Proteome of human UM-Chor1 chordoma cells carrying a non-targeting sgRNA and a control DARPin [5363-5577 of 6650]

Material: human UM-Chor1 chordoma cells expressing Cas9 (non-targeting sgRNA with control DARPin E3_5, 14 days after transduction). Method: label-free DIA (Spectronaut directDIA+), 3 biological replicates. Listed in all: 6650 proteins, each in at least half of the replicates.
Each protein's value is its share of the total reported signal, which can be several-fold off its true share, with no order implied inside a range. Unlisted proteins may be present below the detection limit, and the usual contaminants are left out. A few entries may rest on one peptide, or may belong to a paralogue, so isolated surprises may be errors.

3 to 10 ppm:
gene_name,protein_name
AATF,Protein AATF
AGFG2,Arf-GAP domain and FG repeat-containing protein 2
AJUBA,LIM domain-containing protein ajuba
AKAP11,A-kinase anchor protein 11
AKTIP,AKT-interacting protein
ALG13,UDP-N-acetylglucosamine transferase subunit ALG13
AMMECR1,Nuclear protein AMMECR1
AP4S1,AP-4 complex subunit sigma-1
ARHGAP26,Rho GTPase-activating protein 26
ATF3,Cyclic AMP-dependent transcription factor ATF-3
ATP5PF,"ATP synthase peripheral stalk subunit F6, mitochondrial"
ATXN3,Ataxin-3
AURKB,Aurora kinase B
BAIAP2,BAR/IMD domain-containing adapter protein 2
BIN1,Myc box-dependent-interacting protein 1
BOD1L1,Biorientation of chromosomes in cell division protein 1-like 1
BRAF,Serine/threonine-protein kinase B-raf
BRD4,Bromodomain-containing protein 4
C19orf25,UPF0449 protein C19orf25
CAMKMT,Calmodulin-lysine N-methyltransferase
CBS,Cystathionine beta-synthase
CCDC54,Coiled-coil domain-containing protein 54
CCSER2,Serine-rich coiled-coil domain-containing protein 2
CD55,Complement decay-accelerating factor
CD82,CD82 antigen
CDH11,Cadherin-11
CDK12,Cyclin-dependent kinase 12
CDK13,Cyclin-dependent kinase 13
CENPH,Centromere protein H
CHCHD6,MICOS complex subunit MIC25
CHD9/CHD6/CHD8/…,Chromodomain-helicase-DNA-binding protein 9
CHMP1B,Charged multivesicular body protein 1b
CHPF2,Chondroitin sulfate glucuronyltransferase
CHST4,Carbohydrate sulfotransferase 4
CHTF18,Chromosome transmission fidelity protein 18 homolog
CLASRP,CLK4-associating serine/arginine rich protein
CMTM4,CKLF-like MARVEL transmembrane domain-containing protein 4
CMTR2,Cap-specific mRNA (nucleoside-2'-O-)-methyltransferase 2
CNOT11,CCR4-NOT transcription complex subunit 11
COL11A1,Collagen alpha-1(XI) chain
COQ5,"2-methoxy-6-polyprenyl-1,4-benzoquinol methylase, mitochondrial"
CPNE5,Copine-5
CSTF2T,Cleavage stimulation factor subunit 2 tau variant
CUX1,Homeobox protein cut-like 1
DCHS2,Protocadherin-23
DCUN1D3,DCN1-like protein 3
DGCR8,Microprocessor complex subunit DGCR8
DHX32,Putative pre-mRNA-splicing factor ATP-dependent RNA helicase DHX32
DIRAS1,GTP-binding protein Di-Ras1
DMAC2,Distal membrane-arm assembly complex protein 2
DMAC2L,"ATP synthase subunit s, mitochondrial"
DOLK,Dolichol kinase
DPAGT1,UDP-N-acetylglucosamine--dolichyl-phosphate N-acetylglucosaminephosphotransferase
DPP8,Dipeptidyl peptidase 8
DUS1L,tRNA-dihydrouridine(16/17) synthase [NAD(P)(+)]-like
EARS2,"Nondiscriminating glutamyl-tRNA synthetase EARS2, mitochondrial"
EEF1AKMT2,EEF1A lysine methyltransferase 2
EIF5A2,Eukaryotic translation initiation factor 5A-2
ELAVL2,ELAV-like protein 2
ELP4,Elongator complex protein 4
ENSEMBL:ENSBTAP00000007350,taurus) similar to Complement C4-A precursor
ENSEMBL:ENSBTAP00000038329,taurus) 9 kDa protein
ERCC6L,DNA excision repair protein ERCC-6-like
EVPL,Envoplakin
FAM169A,Soluble lamin-associated protein of 75 kDa
FAM210B,"Protein FAM210B, mitochondrial"
FAM98C,Protein FAM98C
FASTKD1,"FAST kinase domain-containing protein 1, mitochondrial"
FBXO30,F-box only protein 30
FBXO38,F-box only protein 38
FOXK2,Forkhead box protein K2
FOXO3,Forkhead box protein O3
FSD1,Fibronectin type III and SPRY domain-containing protein 1
GAL3ST4,Galactose-3-O-sulfotransferase 4
GALT,Galactose-1-phosphate uridylyltransferase
GFRA1,GDNF family receptor alpha-1
GJC1,Gap junction gamma-1 protein
GLRX2,"Glutaredoxin-2, mitochondrial"
GNG5,Guanine nucleotide-binding protein G(I)/G(S)/G(O) subunit gamma-5
GPAM,"Glycerol-3-phosphate acyltransferase 1, mitochondrial"
GRIN2B,"Glutamate receptor ionotropic, NMDA 2B"
GRIPAP1,GRIP1-associated protein 1
GUF1,"Translation factor GUF1, mitochondrial"
GZF1,GDNF-inducible zinc finger protein 1
HDAC3,Histone deacetylase 3
HDGFL3,Hepatoma-derived growth factor-related protein 3
HEATR6,HEAT repeat-containing protein 6
HOOK2,Protein Hook homolog 2
IKBKG,NF-kappa-B essential modulator
ITPKC,Inositol-trisphosphate 3-kinase C
ITPR1,"Inositol 1,4,5-trisphosphate-gated calcium channel ITPR1"
ITPRIPL2,"Inositol 1,4,5-trisphosphate receptor-interacting protein-like 2"
ITSN1,Intersectin-1
JCAD,Junctional cadherin 5-associated protein
KAT7,Histone acetyltransferase KAT7
KHDRBS3,"KH domain-containing, RNA-binding, signal transduction-associated protein 3"
KIF22,Kinesin-like protein KIF22
KIFC1,Kinesin-like protein KIFC1
KIN,DNA/RNA-binding protein KIN17
KRAS,GTPase KRas
LACC1,Purine nucleoside phosphorylase LACC1
LIPA,Lysosomal acid lipase/cholesteryl ester hydrolase
LRP1,Prolow-density lipoprotein receptor-related protein 1
LRRC8C,Volume-regulated anion channel subunit LRRC8C
LUC7L,Putative RNA-binding protein Luc7-like 1
LZTFL1,Leucine zipper transcription factor-like protein 1
MAFF,Transcription factor MafF
MAN1A2,"Mannosyl-oligosaccharide 1,2-alpha-mannosidase IB"
MARCKSL1,MARCKS-related protein
MARK3,MAP/microtubule affinity-regulating kinase 3
MAST3,Microtubule-associated serine/threonine-protein kinase 3
MCM3AP,Germinal-center associated nuclear protein
MIGA1,Mitoguardin 1
MME,Neprilysin
MORC3,MORC family CW-type zinc finger protein 3
MROH1,Maestro heat-like repeat-containing protein family member 1
MRPL35,Large ribosomal subunit protein bL35m
MRPL51,Large ribosomal subunit protein mL51
MTM1,Myotubularin
MYO1D,Unconventional myosin-Id
MYRIP,Rab effector MyRIP
NDOR1,NADPH-dependent diflavin oxidoreductase 1
NDUFA11,NADH dehydrogenase [ubiquinone] 1 alpha subcomplex subunit 11
NEMP1,Nuclear envelope integral membrane protein 1
NKTR,NK-tumor recognition protein
NOA1,Nitric oxide-associated protein 1
NRF1,Nuclear respiratory factor 1
NRP2,Neuropilin-2
NUCB2,Nucleobindin-2
NUDT15,Nucleotide triphosphate diphosphatase NUDT15
NUP42,Nucleoporin NUP42
P4HTM,Transmembrane prolyl 4-hydroxylase
PACS2,Phosphofurin acidic cluster sorting protein 2
PARL,"Presenilin-associated rhomboid-like protein, mitochondrial"
PBLD,Phenazine biosynthesis-like domain-containing protein
PEX13,Peroxisomal membrane protein PEX13
PGAP2,Acyltransferase PGAP2
PHACTR2,Phosphatase and actin regulator 2
PHACTR4,Phosphatase and actin regulator 4
PHLDA1,Pleckstrin homology-like domain family A member 1
PIGG,"GPI ethanolamine phosphate transferase 2, catalytic subunit"
PIGN,GPI ethanolamine phosphate transferase 1
PLSCR4,Phospholipid scramblase 4
POLG,DNA polymerase subunit gamma-1
POMK,Protein O-mannose kinase
POP5,Ribonuclease P/MRP protein subunit POP5
PPEF1,Serine/threonine-protein phosphatase with EF-hands 1
PPFIA3,Liprin-alpha-3
PPP1R35,Protein phosphatase 1 regulatory subunit 35
PRCC,Proline-rich protein PRCC
PRELP,Prolargin
PRIM1,DNA primase small subunit
PRKAA2,5'-AMP-activated protein kinase catalytic subunit alpha-2
PTPN9,Tyrosine-protein phosphatase non-receptor type 9
RBBP6,E3 ubiquitin-protein ligase RBBP6
RBM45,RNA-binding protein 45
RBM5,RNA-binding protein 5
REPIN1,DNA-binding protein REPIN1
RIC1,Guanine nucleotide exchange factor subunit RIC1
RNF144B,E3 ubiquitin-protein ligase RNF144B
RSBN1L,Lysine-specific demethylase RSBN1L
RSPRY1,RING finger and SPRY domain-containing protein 1
RSRC2,Arginine/serine-rich coiled-coil protein 2
RYBP,RING1 and YY1-binding protein
SBF1,Myotubularin-related protein 5
SCPEP1,Retinoid-inducible serine carboxypeptidase
SDHC,"Succinate dehydrogenase cytochrome b560 subunit, mitochondrial"
SETD1A,Histone-lysine N-methyltransferase SETD1A
SLC22A23,Solute carrier family 22 member 23
SLC25A42,Mitochondrial coenzyme A transporter SLC25A42
SLC35F2,Solute carrier family 35 member F2
SLC66A2,Solute carrier family 66 member 2
SLC7A11,Cystine/glutamate transporter
SMARCD1,SWI/SNF-related matrix-associated actin-dependent regulator of chromatin subfamily D member 1
SMDT1,"Essential MCU regulator, mitochondrial"
SNX33,Sorting nexin-33
STAG1,Cohesin subunit SA-1
STK32C,Serine/threonine-protein kinase 32C
STX10,Syntaxin-10
STX3,Syntaxin-3
SUMF1,Formylglycine-generating enzyme
SUOX,"Sulfite oxidase, mitochondrial"
TBC1D1,TBC1 domain family member 1
TEAD1,Transcriptional enhancer factor TEF-1
THOC1,THO complex subunit 1
TIMM17A,Mitochondrial import inner membrane translocase subunit Tim17-A
TLN2,Talin-2
TMCO3,Transmembrane and coiled-coil domain-containing protein 3
TMEM120B,Transmembrane protein 120B
TMEM126B,"Complex I assembly factor TMEM126B, mitochondrial"
TMEM185B,Transmembrane protein 185B
TMOD2,Tropomodulin-2
TMSB4X,Thymosin beta-4
TOMM5,Mitochondrial import receptor subunit TOM5 homolog
TOMM7,Mitochondrial import receptor subunit TOM7 homolog
TRABD,TraB domain-containing protein
TRIM41,E3 ubiquitin-protein ligase TRIM41
TRPT1,tRNA 2'-phosphotransferase 1
TXNDC15,Thioredoxin domain-containing protein 15
USP16,Ubiquitin carboxyl-terminal hydrolase 16
USP18,Ubl carboxyl-terminal hydrolase 18
USP34,Ubiquitin carboxyl-terminal hydrolase 34
UTP11,Probable U3 small nucleolar RNA-associated protein 11
VAMP4,Vesicle-associated membrane protein 4
VCPKMT,Protein N-lysine methyltransferase METTL21D
VPS72,Vacuolar protein sorting-associated protein 72 homolog
VRK2,Serine/threonine-protein kinase VRK2
WARS2,"Tryptophan--tRNA ligase, mitochondrial"
YEATS4,YEATS domain-containing protein 4
YY1,Transcriptional repressor protein YY1
ZDHHC3,Palmitoyltransferase ZDHHC3
ZMIZ2,Zinc finger MIZ domain-containing protein 2
ZNF830,Zinc finger protein 830
ZNG1B/ZNG1A,Zinc-regulated GTPase metalloprotein activator 1B
ZNRF2,E3 ubiquitin-protein ligase ZNRF2